== V-type proton ATPase subunit H (VMA13) in Candida albicans ==

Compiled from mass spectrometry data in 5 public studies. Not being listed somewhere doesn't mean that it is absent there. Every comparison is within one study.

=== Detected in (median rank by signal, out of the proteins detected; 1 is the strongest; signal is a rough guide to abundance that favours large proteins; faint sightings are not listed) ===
- cultured cells — #670 of 3600 (3 studies, 380 to 940)
- bone marrow-derived macrophages (Mus musculus with Candida albicans) — #1700 of 9300 (1 study)

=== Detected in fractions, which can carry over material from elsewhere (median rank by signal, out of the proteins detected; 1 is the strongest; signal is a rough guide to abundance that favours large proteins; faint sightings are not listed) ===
- cultured cells, mitochondria — #390 of 2000 (1 study)